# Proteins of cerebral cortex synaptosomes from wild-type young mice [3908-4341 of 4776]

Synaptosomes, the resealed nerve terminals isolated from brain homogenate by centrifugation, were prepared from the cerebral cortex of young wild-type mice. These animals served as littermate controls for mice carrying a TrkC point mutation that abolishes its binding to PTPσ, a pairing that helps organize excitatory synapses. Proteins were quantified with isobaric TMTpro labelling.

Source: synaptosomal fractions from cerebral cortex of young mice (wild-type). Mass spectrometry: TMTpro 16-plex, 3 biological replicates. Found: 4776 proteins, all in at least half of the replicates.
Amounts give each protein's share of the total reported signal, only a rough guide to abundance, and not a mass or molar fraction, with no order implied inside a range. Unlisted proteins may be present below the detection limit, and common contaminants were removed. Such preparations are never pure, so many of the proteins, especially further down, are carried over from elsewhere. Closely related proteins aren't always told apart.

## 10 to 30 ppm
* Aass [Q99K67]	usual location: mitochondrion
* Abca1 [P41233]	usual location: cell membrane and endosome
* Abca6 [Q8K441]	usual location: Golgi
* Abca9 [Q8K449]	usual location: membrane
* Abcf3 [Q8K268]
* Abhd3 [Q91ZH7]	usual location: membrane
* Abtb3 [Q6GQW0]	usual location: membrane
* Acvr1b [Q61271]	usual location: cell membrane
* Adam17 [Q9Z0F8]	usual location: cell membrane and secreted
* Adam9 [Q61072]	usual location: cell membrane
* Adar [Q99MU3]	usual location: cytoplasm and nucleus
* Adipor1 [Q91VH1]	usual location: cell membrane
* Adora1 [Q60612]	usual location: cell membrane
* Adra2a [Q01338]	usual location: cell membrane
* Ahsa2 [Q8N9S3]
* Akap9 [Q70FJ1]	usual location: Golgi and cytoplasm
* Anapc1 [P53995]
* Anapc2 [Q8BZQ7]
* Ankle2 [Q6P1H6]	usual location: endoplasmic reticulum
* Ankrd17 [Q99NH0]	usual location: cytoplasm and nucleus
* Anln [Q8K298]	usual location: nucleus and cytoplasm
* Aplp1 [Q03157]	usual location: cell membrane and cytoplasm
* Aqp1 [Q02013]	usual location: cell membrane
* Arc [Q9WV31]	usual location: extracellular vesicle membrane and postsynaptic cell membrane
* Arel1 [Q8CHG5]
* Arfip1 [G5E8V9]	usual location: Golgi
* Arhgef10 [Q8C033]
* Armcx3 [Q8BHS6]	usual location: mitochondrion and cytoplasm
* Atg4b [Q8BGE6]	usual location: cytoplasm and cytosol
* Atp11a [P98197]	usual location: cell membrane and early endosome
* Atp11b [Q6DFW5]	usual location: recycling endosome membrane and early endosome
* B3glct [Q8BHT6]	usual location: endoplasmic reticulum
* Babam1 [Q3UI43]	usual location: cytoplasm and nucleus
* Bace1 [P56818]	usual location: cell membrane and Golgi
* Bet1l [O35153]	usual location: Golgi
* Bltp2 [Q5SYL3]	usual location: cell membrane and endoplasmic reticulum
* Bmpr1a [P36895]	usual location: cell membrane and cell surface
* Bpgm [P15327]
* Brap [Q99MP8]	usual location: cytoplasm
* Btbd1 [P58544]	usual location: cytoplasm
* C3 [P01027]	usual location: secreted and cell surface
* Cacfd1 [Q8BG21]	usual location: cell membrane and vesicle
* Ccdc88c [Q6VGS5]	usual location: cytoplasm and cell junction
* Ccdc91 [Q9D8L5]	usual location: membrane and Golgi
* Ccpg1 [Q640L3]	usual location: cytoplasmic granule membrane
* Cd109 [Q8R422]	usual location: cell membrane
* Cd38 [P56528]	usual location: membrane
* Cd99l2 [Q8BIF0]	usual location: cell membrane and cell junction
* Cdc37l1 [Q9CZP7]	usual location: cytoplasm
* Cdh12 [Q5RJH3]	usual location: cell membrane
* Celf1 [P28659]	usual location: nucleus and cytoplasm
* Cep97 [Q9CZ62]	usual location: cytoplasm and cytoskeleton
* Cert1 [Q9EQG9]	usual location: cytoplasm and Golgi
* Chmp1b2 [Q9CQD4]	usual location: cytoplasm and cytosol
* Cirbp [P60824]	usual location: nucleus and nucleoplasm
* Clmp [Q8R373]	usual location: cell junction and tight junction
* Cnot3 [Q8K0V4]	usual location: nucleus and cytoplasm
* Cntn5 [P68500]	usual location: cell membrane
* Cog8 [Q9JJA2]	usual location: Golgi
* Commd1 [Q8K4M5]	usual location: nucleus and cytoplasm
* Commd2 [Q8BXC6]	usual location: cytoplasm
* Commd4 [Q9CQ02]	usual location: cytoplasm and nucleus
* Cops8 [Q8VBV7]	usual location: cytoplasm and nucleus
* Cpeb4/Cpeb3 [Q7TN98]	usual location: cytoplasm and cell projection
* Cplx1 [P63040]	usual location: cytoplasm and cytosol
* Cpne8 [Q9DC53]
* Cpq [Q9WVJ3]	usual location: endoplasmic reticulum and Golgi
* Cr1l [Q64735]	usual location: membrane
* Crebbp [P45481]	usual location: cytoplasm and nucleus
* Crhbp [Q60571]	usual location: secreted
* Crkl [P47941]
* Crlf3 [Q9Z2L7]	usual location: cytoplasm
* Crtc1 [Q68ED7]	usual location: cytoplasm and nucleus
* Csmd3 [Q80T79]	usual location: cell membrane
* Cth [Q8VCN5]	usual location: cytoplasm
* Ctif [Q6PEE2]	usual location: cytoplasm and perinuclear region
* Ctsl [P06797]	usual location: lysosome and apical cell membrane
* Cttnbp2nl [Q99LJ0]	usual location: cell projection and lamellipodium
* Cx3cl1 [O35188]	usual location: cell membrane and secreted
* Cybc1 [Q3TYS2]	usual location: endoplasmic reticulum
* Dennd10 [Q9D8N2]	usual location: late endosome
* Dennd4b [Q3U1Y4]	usual location: Golgi
* Dennd5a [Q6PAL8]	usual location: Golgi
* Dennd5b [A2RSQ0]	usual location: membrane
* Dffa [O54786]	usual location: cytoplasm
* Dglucy [Q8BH86]	usual location: mitochondrion
* Dipk1b [Q99ML4]	usual location: endoplasmic reticulum
* Dkk3 [Q9QUN9]	usual location: secreted
* Dmwd [Q08274]	usual location: cytoplasm and nucleus
* Dnajb5 [O89114]
* Dner [Q8JZM4]	usual location: cell membrane
* Dpy19l3 [Q71B07]	usual location: endoplasmic reticulum
* Dusp23 [Q6NT99]	usual location: cytoplasm and cytosol
* Dvl1 [P51141]	usual location: cell membrane and cytoplasm
* Dvl3 [Q61062]	usual location: cytoplasm
* Eefsec [Q9JHW4]	usual location: cytoplasm and nucleus
* Eeig2 [Q8BQS4]
* Efnb3 [O35393]	usual location: membrane
* Egfr [Q01279]	usual location: cell membrane and endoplasmic reticulum
* Eif2b1 [Q99LC8]	usual location: cytoplasm and cytosol
* Elac2 [Q80Y81]	usual location: mitochondrion and nucleus
* Elp5 [Q99L85]	usual location: nucleus and cytoplasm
* Epg5 [Q80TA9]	usual location: cytoplasm and perinuclear region
* Ercc4 [Q9QZD4]	usual location: nucleus and chromosome
* Ergic2 [Q9CR89]	usual location: endoplasmic reticulum and Golgi
* F11r [O88792]	usual location: cell junction and tight junction
* Fa2h [Q5MPP0]	usual location: endoplasmic reticulum and microsome membrane
* Fah [P35505]
* Fam120c [Q8C3F2]
* Fam219a [Q9D772]
* Fam241b [Q9D882]	usual location: membrane
* Fars2 [Q99M01]	usual location: mitochondrion
* Fat4 [Q2PZL6]	usual location: membrane
* Fbxl17 [Q9QZN1]	usual location: cytoplasm and nucleus
* Fbxo21 [Q8VDH1]
* Fbxo22 [Q78JE5]	usual location: cytoplasm and myofibril
* Fbxo6 [Q9QZN4]	usual location: cytoplasm
* Fbxo7 [Q3U7U3]	usual location: cytoplasm and nucleus
* Fchsd2 [Q3USJ8]	usual location: cytoplasm and cell junction
* Fcsk [Q7TMC8]
* Fermt3 [Q8K1B8]	usual location: cell projection and podosome
* Fgb [Q8K0E8]	usual location: secreted
* Fgf13 [P70377]	usual location: cell projection and filopodium
* Fhip2a [Q8CDM8]
* Fhit [O89106]	usual location: cytoplasm and nucleus
* Fig4 [Q91WF7]	usual location: endosome membrane
* Flnb/Flna [Q80X90]	usual location: cytoplasm and cell cortex
* Flrt3 [Q8BGT1]	usual location: cell membrane and presynaptic cell membrane
* Fntb [Q8K2I1]
* Focad [A2AKG8]	usual location: cell junction and focal adhesion
* Fth1 [P09528]	usual location: cytoplasm and cytoplasmic vesicle
* Fto [Q8BGW1]	usual location: nucleus and cytoplasm
* Gabra5 [Q8BHJ7]	usual location: postsynaptic cell membrane and cell membrane
* Gatm [Q9D964]	usual location: mitochondrion
* Gbe1 [Q9D6Y9]
* Get1 [Q8K0D7]	usual location: endoplasmic reticulum
* Gfra2 [O08842]	usual location: cell membrane
* Gmppa [Q922H4]	usual location: cytoplasm
* Gnpda1 [O88958]	usual location: cytoplasm
* Gnptab [Q69ZN6]	usual location: Golgi
* Golph3l [Q8R088]	usual location: Golgi
* Gorasp1 [Q91X51]	usual location: Golgi
* Gpcpd1 [Q8C0L9]	usual location: cytoplasm and cytosol
* Gpld1 [O70362]	usual location: secreted
* Gpt [Q8QZR5]	usual location: cytoplasm
* Gramd4 [Q8CB44]	usual location: mitochondrion and endoplasmic reticulum
* Grik4 [Q8BMF5]	usual location: cell membrane and postsynaptic cell membrane
* Grik5 [Q61626]	usual location: cell membrane and postsynaptic cell membrane
* Grin3a [A2AIR5]	usual location: cell membrane and postsynaptic cell membrane
* Grm4 [Q68EF4]	usual location: cell membrane
* Gspt2 [Q149F3]	usual location: cytoplasm
* Gtf3c1 [Q8K284]	usual location: nucleus
* Gtf3c4 [Q8BMQ2]	usual location: nucleus
* Gucy1a1 [Q9ERL9]	usual location: cytoplasm
* Gyg1 [Q9R062]	usual location: cytoplasm and nucleus
* Gypc/Cntnap2 [Q78HU7]	usual location: cell membrane
* H2ac20 [Q64523]	usual location: nucleus and chromosome
* Hacl1 [Q9QXE0]	usual location: peroxisome
* Hap1 [O35668]	usual location: cytoplasm and presynapse
* Hck/Yes1/Src/… [P08103]	usual location: cytoplasmic vesicle and secretory vesicle
* Hdgfl2 [Q3UMU9]	usual location: cytoplasm and nucleus
* Hdgfl3 [Q9JMG7]	usual location: nucleus
* Heph [Q9Z0Z4]	usual location: basolateral cell membrane
* Hhatl [Q9D1G3]	usual location: endoplasmic reticulum
* Hivep2 [Q3UHF7]	usual location: nucleus
* Hlcs [Q920N2]	usual location: cytoplasm and mitochondrion
* Hmgcr [Q01237]	usual location: endoplasmic reticulum and peroxisome
* Hpf1 [Q8CFE2]	usual location: chromosome and nucleus
* Hs2st1 [Q8R3H7]	usual location: Golgi
* Htatsf1 [Q8BGC0]	usual location: nucleus and chromosome
* Ica1l [Q3TY65]
* Idi1 [P58044]	usual location: peroxisome
* Il16 [O54824]	usual location: secreted and cytoplasm
* Il6st [Q00560]	usual location: cell membrane
* Inpp5b [Q8K337]	usual location: cytoplasm and cytosol
* Ipcef1 [Q5DU31]	usual location: cytoplasm and cell membrane
* Ipo11 [Q8K2V6]	usual location: cytoplasm and nucleus
* Iqgap1 [Q9JKF1]	usual location: cell membrane and nucleus
* Iscu [Q9D7P6]	usual location: mitochondrion
* Itgb2 [P11835]	usual location: cell membrane and membrane raft
* Kank4 [Q6P9J5]	usual location: cytoplasm
* Kcnc2 [Q14B80]	usual location: cell membrane and membrane
* Kcnd1 [Q03719]	usual location: cell membrane
* Kcnh2/Kcnh7 [O35219]	usual location: cell membrane
* Kcnj11 [Q61743]	usual location: membrane
* Kcnn2/Kcnn3 [P58390]	usual location: membrane and cytoplasm
* Kctd4 [Q9D7X1]
* Khdrbs1 [Q60749]	usual location: nucleus and cytoplasm
* Klhl22 [Q99JN2]	usual location: cytoplasm and cytosol
* Kndc1 [Q0KK55]	usual location: cell projection and dendrite
* Krit1 [Q6S5J6]	usual location: cytoplasm and cytoskeleton
* Kyat1 [Q8BTY1]	usual location: cytoplasm and cytosol
* Lamb1 [P02469]	usual location: secreted and extracellular space
* Lamc1 [P02468]	usual location: secreted and extracellular space
* Larp6 [Q8BN59]	usual location: cytoplasm and nucleus
* Ldah [Q8BVA5]	usual location: lipid droplet and endoplasmic reticulum
* Lhfpl2 [Q8BGA2]	usual location: membrane
* Limk1 [P53668]	usual location: cytoplasm and nucleus
* Lmnb1 [P14733]	usual location: nucleus
* Lmnb2 [P21619]	usual location: nucleus
* Lpcat2 [Q8BYI6]	usual location: endoplasmic reticulum and Golgi
* Lrch3 [Q8BVU0]	usual location: cytoplasm
* Lrfn1 [Q2WF71]	usual location: membrane and synapse
* Lrrc75a [Q7TSF4]
* Lrrfip2 [Q91WK0]
* Lrrtm3/Lrrtm4 [Q8BZ81]	usual location: cell membrane and postsynaptic cell membrane
* Lrrtm4 [Q80XG9]	usual location: cell membrane and postsynaptic cell membrane
* Lss [Q8BLN5]	usual location: endoplasmic reticulum
* Lysmd2 [Q9D7V2]
* Maged1 [Q9QYH6]	usual location: nucleus and cytoplasm
* Magt1 [Q9CQY5]	usual location: cell membrane and endoplasmic reticulum
* Man1a1 [P45700]	usual location: Golgi
* Man2c1 [Q91W89]	usual location: cytoplasm
* Map3k13 [Q1HKZ5]	usual location: cytoplasm and membrane
* Map4k5 [Q8BPM2]	usual location: cytoplasm
* Map7 [O88735]	usual location: cytoplasm and perinuclear region
* Mapkapk2 [P49138]	usual location: cytoplasm and nucleus
* Mecp2 [Q9Z2D6]	usual location: nucleus
* Metap1 [Q8BP48]	usual location: cytoplasm
* Mfge8 [P21956]	usual location: membrane and secreted
* Mgrn1 [Q9D074]	usual location: early endosome and cytoplasm
* Mib2 [Q8R516]	usual location: cytoplasm and endosome
* Micu2 [Q8CD10]	usual location: mitochondrion
* Miga2 [Q8BK03]	usual location: mitochondrion
* Mmab [Q9D273]	usual location: mitochondrion
* Mme [Q61391]	usual location: cell membrane
* Mmp17 [Q9R0S3]	usual location: cell membrane and secreted
* Mob2 [Q8VI63]	usual location: nucleus and cytoplasm
* Mocs3 [A2BDX3]	usual location: cytoplasm and cytosol
* Mon1b [Q8BMQ8]
* Mospd2 [Q9CWP6]	usual location: endoplasmic reticulum
* Mrpl22 [Q8BU88]	usual location: mitochondrion
* Mrpl9 [Q99N94]	usual location: mitochondrion
* Mrps7 [Q80X85]	usual location: mitochondrion
* Msi1 [Q61474]	usual location: cytoplasm and nucleus
* Mtrex [Q9CZU3]	usual location: nucleus and nucleoplasm
* Mvp [Q9EQK5]	usual location: cytoplasm and nucleus
* Myg1 [Q9JK81]	usual location: nucleus and nucleoplasm
* Myo16 [Q5DU14]	usual location: cytoplasm
* Myo1c [Q9WTI7]	usual location: cytoplasm and nucleus
* Myof [Q69ZN7]	usual location: cell membrane and nucleus
* Naca [P70670]	usual location: cytoplasm and nucleus
* Nanp [Q9CPT3]
* Nasp [Q99MD9]	usual location: cytoplasm and nucleus
* Neto1 [Q8R4I7]	usual location: membrane and postsynaptic density membrane
* Neurl4 [Q5NCX5]	usual location: cytoplasm and cytoskeleton
* Nexn [Q7TPW1]	usual location: cytoplasm and cytoskeleton
* Nhsl1 [Q8CAF4]
* Nmd3 [Q99L48]	usual location: cytoplasm and nucleus
* Nqo2 [Q9JI75]	usual location: cytoplasm
* Nt5c [Q9JM14]	usual location: cytoplasm
* Ntng2 [Q8R4F1]	usual location: cell membrane
* Nudt16 [Q6P3D0]	usual location: nucleus and nucleolus
* Nudt2 [P56380]
* Nudt8 [Q9CR24]	usual location: mitochondrion
* Nufip2 [Q5F2E7]	usual location: nucleus and cytoplasm
* Nup155 [Q99P88]	usual location: nucleus and nuclear pore complex
* Ogfod3/Ccdc186 [Q9D136]	usual location: membrane
* Olfm3 [P63056]	usual location: secreted and synapse
* Opalin [Q7M750]	usual location: cell membrane
* Oscp1 [Q8BHW2]	usual location: basal cell membrane
* Osgep [Q8BWU5]	usual location: cytoplasm and nucleus
* Otud4 [B2RRE7]	usual location: cytoplasm and nucleus
* Otulin [Q3UCV8]	usual location: cytoplasm
* Pank1/Pank2 [Q8K4K6]	usual location: nucleus and nucleolus
* Pank4 [Q80YV4]	usual location: cytoplasm
* Paqr4 [Q9JJE4]	usual location: Golgi
* Paqr9 [Q6TCG2]	usual location: cell membrane
* Parvb [Q9ES46]	usual location: cell junction and focal adhesion
* Pcdha10 [Q91Y20]	usual location: cell membrane
* Pcnx3 [Q8VI59]	usual location: membrane
* Pcsk1 [P63239]	usual location: cytoplasmic vesicle and secretory vesicle
* Pdlim5 [Q8CI51]	usual location: postsynaptic density and presynapse
* Pex26 [Q8BGI5]	usual location: peroxisome
* Pfdn5 [Q9WU28]	usual location: nucleus
* Pheta2/Cnksr2 [Q14B98]	usual location: early endosome and recycling endosome
* Phlpp1 [Q8CHE4]	usual location: cytoplasm and membrane
* Phyh [O35386]	usual location: peroxisome
* Pik3ca [P42337]
* Pik3r2 [O08908]
* Pisd [Q8BSF4]	usual location: mitochondrion and cytoplasm
* Pja1 [O55176]
* Pla2g15 [Q8VEB4]	usual location: secreted and lysosome
* Pla2g6 [P97819]	usual location: cytoplasm and cell membrane
* Plcg2 [Q8CIH5]	usual location: membrane raft
* Plekha7/Mlec [Q3UIL6]	usual location: cell junction and adherens junction
* Plppr5 [Q8BJ52]	usual location: cell membrane
* Plscr3 [Q9JIZ9]	usual location: mitochondrion and nucleus
* Pnpla7 [A2AJ88]	usual location: endoplasmic reticulum and lipid droplet
* Podxl2 [Q8CAE9]	usual location: membrane
* Polrmt [Q8BKF1]	usual location: mitochondrion
* Porcn [Q9JJJ7]	usual location: endoplasmic reticulum
* Ppfibp1 [Q8C8U0]	usual location: cytoplasm and cell cortex
* Ppm1k [Q8BXN7]	usual location: mitochondrion
* Ppp2r5b [Q6PD28]	usual location: cytoplasm
* Ppp4c [P97470]	usual location: cytoplasm and nucleus
* Prkcq/Prkcd [Q02111]	usual location: cytoplasm and cell membrane
* Prkcz [Q02956]	usual location: cytoplasm and endosome
* Prrc1 [Q3UPH1]	usual location: Golgi and cytoplasm
* Ptcd2 [Q8R3K3]	usual location: mitochondrion
* Ptpmt1 [Q66GT5]	usual location: mitochondrion
* Ptpn13 [Q64512]	usual location: cytoplasm and cytoskeleton
* Ptprr [Q62132]	usual location: cell membrane and cytoplasm
* Pts [Q9R1Z7]
* Rab27a [Q9ERI2]	usual location: membrane and melanosome
* Rab9a [Q9R0M6]	usual location: cell membrane and endoplasmic reticulum
* Rabac1 [Q9Z0S9]	usual location: cell membrane and cytoplasm
* Rabep2 [Q91WG2]	usual location: cytoplasm and early endosome
* Ralgps1 [A2AR50]	usual location: cytoplasm and cell membrane
* Ranbp9 [P69566]	usual location: cytoplasm and cell membrane
* Rapgefl1 [Q68EF8]
* Rasa2 [P58069]	usual location: cell membrane
* Rbm3 [O89086]	usual location: nucleus and cytoplasm
* Rbm4 [Q8C7Q4]	usual location: nucleus and nucleolus
* Rela [Q04207]	usual location: nucleus and cytoplasm
* Reln [Q60841]	usual location: secreted and extracellular space
* Retreg2 [Q6NS82]	usual location: endoplasmic reticulum
* Retreg3 [Q9CQV4]	usual location: endoplasmic reticulum
* Rilpl1 [Q9JJC6]	usual location: cytoplasm and cytosol
* Ripor2 [Q80U16]	usual location: cytoplasm and cytoskeleton
* Rnf170 [Q8CBG9]	usual location: endoplasmic reticulum
* Rnf185 [Q91YT2]	usual location: mitochondrion and endoplasmic reticulum
* Rnf34 [Q99KR6]	usual location: cell membrane and endomembrane system
* Rpa1 [Q8VEE4]	usual location: nucleus and pml body
* Rpl19 [P84099]	usual location: cytoplasm
* Rpl31 [P62900]	usual location: cytoplasm
* Rplp2 [P99027]
* Rps21 [Q9CQR2]	usual location: cytoplasm and cytosol
* Rps6ka5 [Q8C050]	usual location: nucleus
* Rtkn [Q8C6B2]
* Saraf [Q8R3Q0]	usual location: endoplasmic reticulum
* Sash1 [P59808]	usual location: cytoplasm
* Scap [Q6GQT6]	usual location: endoplasmic reticulum and Golgi
* Sco2 [Q8VCL2]	usual location: mitochondrion
* Sdf2 [Q9DCT5]	usual location: secreted
* Sdf4 [Q61112]	usual location: Golgi
* Sec14l1 [A8Y5H7]	usual location: cytoplasm and Golgi
* Sec23b [Q9D662]	usual location: cytoplasmic vesicle and copii-coated vesicle membrane
* Selenof [Q9ERR7]	usual location: endoplasmic reticulum
* Sema4b [Q62179]	usual location: membrane
* Setdb1 [O88974]	usual location: nucleus and chromosome
* Sez6 [Q7TSK2]	usual location: cell membrane and cell projection
* Sh2b1 [Q91ZM2]	usual location: cytoplasm and membrane
* Sh3bp1 [P55194]	usual location: cell projection and cell junction
* Sirt3 [Q8R104]	usual location: mitochondrion and cytoplasm
* Sirt5 [Q8K2C6]	usual location: mitochondrion and cytoplasm
* Slc15a2 [Q9ES07]	usual location: apical cell membrane and cytoplasmic vesicle
* Slc25a29 [Q8BL03]	usual location: mitochondrion
* Slc25a33 [Q3TZX3]	usual location: mitochondrion
* Slc29a1 [Q9JIM1]	usual location: basolateral cell membrane and apical cell membrane
* Slirp [Q9D8T7]	usual location: mitochondrion and nucleus
* Slit3 [Q9WVB4]	usual location: secreted
* Slitrk3 [Q810B9]	usual location: membrane
* Smc1a [Q9CU62]	usual location: nucleus and chromosome
* Smc3 [Q9CW03]	usual location: nucleus and chromosome
* Smpd2 [O70572]	usual location: cell membrane
* Snap29 [Q9ERB0]	usual location: cytoplasm and Golgi
* Sncg [Q9Z0F7]	usual location: cytoplasm and perinuclear region
* Snx14 [Q8BHY8]	usual location: lysosome and late endosome membrane
* Snx17 [Q8BVL3]	usual location: cytoplasm and early endosome
* Snx9 [Q91VH2]	usual location: cytoplasmic vesicle membrane and cell membrane
* Sos2 [Q02384]
* Sowaha [Q8BLS7]
* Spats2l [Q91WJ7]	usual location: cytoplasm and nucleus
* Spire2 [Q8K1S6]	usual location: cytoplasm and cytoskeleton
* Spns1 [Q8R0G7]	usual location: lysosome
* Sptlc2 [P97363]	usual location: endoplasmic reticulum
* Srpk1 [O70551]	usual location: cytoplasm and nucleus
* Srsf3 [P84104]	usual location: nucleus and cytoplasm
* Sstr2 [P30875]	usual location: cell membrane and cytoplasm
* St7 [Q99M96]	usual location: membrane
* Stam2 [O88811]	usual location: cytoplasm and early endosome membrane
* Stard7 [Q8R1R3]	usual location: mitochondrion
* Stat3 [P42227]	usual location: cytoplasm and nucleus
* Stat5b [P42232]	usual location: cytoplasm and nucleus
* Stau1 [Q9Z108]	usual location: cytoplasm and rough endoplasmic reticulum
* Stau2 [Q8CJ67]	usual location: cytoplasm and nucleus
* Stk11 [Q9WTK7]	usual location: nucleus and cytoplasm
* Stk25 [Q9Z2W1]	usual location: cytoplasm and Golgi
* Ston2 [Q8BZ60]	usual location: cytoplasm and membrane
* Stox2 [Q499E5]
* Sybu [Q8BHS8]	usual location: Golgi
* Szt2 [A2A9C3]	usual location: lysosome and peroxisome
* Tapt1 [Q4VBD2]	usual location: cytoplasm and cytoskeleton
* Tcea1 [P10711]	usual location: nucleus
* Tgoln2 [Q62314]	usual location: cell membrane and Golgi
* Thnsl2 [Q80W22]
* Tigar [Q8BZA9]	usual location: cytoplasm and nucleus
* Tlk2/Rps6ka2 [O55047]	usual location: nucleus and nucleoplasm
* Tmed8 [Q3UHI4]
* Tmem131 [O70472]	usual location: membrane
* Tmem132e [Q6IEE6]	usual location: membrane
* Tmem240 [B2RWJ3]	usual location: synapse and cell membrane
* Tmem263 [Q9DAM7]	usual location: membrane
* Tmod3 [Q9JHJ0]	usual location: cytoplasm and cytoskeleton
* Tmpo [Q61029]	usual location: nucleus and chromosome
* Tpm1 [P58771]	usual location: cytoplasm and cytoskeleton
* Tpm4 [Q6IRU2]	usual location: cytoplasm and cytoskeleton
* Tpmt [O55060]	usual location: cytoplasm
* Tprkb [Q8QZZ7]	usual location: cytoplasm and cytosol
* Trappc2l [Q9JME7]	usual location: cytoplasm and perinuclear region
* Trim37 [Q6PCX9]	usual location: chromosome and cytoplasm
* Trip12 [G5E870]	usual location: nucleus and nucleoplasm
* Trmu [Q9DAT5]	usual location: mitochondrion
* Trpm2 [Q91YD4]	usual location: cell membrane and perikaryon
* Tspan18 [Q80WR1]	usual location: membrane
* Tspyl4 [Q8VD63]
* Ttbk2/Ttbk1 [Q3UVR3]	usual location: cell projection and cilium
* Ttc17 [E9PVB5]	usual location: cytoplasm and cell membrane
* Ttc5 [Q99LG4]	usual location: nucleus and cytoplasm
* Ttpal [Q9D3D0]
* Uap1 [Q91YN5]	usual location: cytoplasm and cytosol
* Ubfd1 [Q78JW9]
* Ubl4a [P21126]	usual location: cytoplasm and cytosol
* Ubp1 [Q811S7]	usual location: nucleus
* Ubtf [P25976]	usual location: nucleus and nucleolus
* Uevld [Q3U1V6]
* Ulk1 [O70405]	usual location: cytoplasm and cytosol
* Umps [P13439]
* Unkl/Unk [Q5FWH2]	usual location: cytoplasm and nucleus
* Usp12 [Q9D9M2]	usual location: nucleus and cytoplasm
* Usp19 [Q3UJD6]	usual location: endoplasmic reticulum
* Usp54 [Q8BL06]
* Vps9d1 [Q8C190]
* Wdr20 [Q9D5R2]	usual location: cytoplasm and nucleus
* Wdr26 [Q8C6G8]	usual location: cytoplasm and nucleus
* Wdr45b [Q9CR39]	usual location: preautophagosomal structure and lysosome
* Wdr59 [Q8C0M0]	usual location: lysosome
* Wls [Q6DID7]	usual location: Golgi and cytoplasmic vesicle membrane
* Wwc2 [Q6NXJ0]	usual location: cytoplasm and cytosol
* Xk [Q9QXY7]	usual location: endoplasmic reticulum
* Ybx3/Ybx1 [Q9JKB3]	usual location: cytoplasm and nucleus
* Zer1 [Q80ZJ6]
* Zfyve19 [Q9DAZ9]	usual location: cytoplasm and cytoskeleton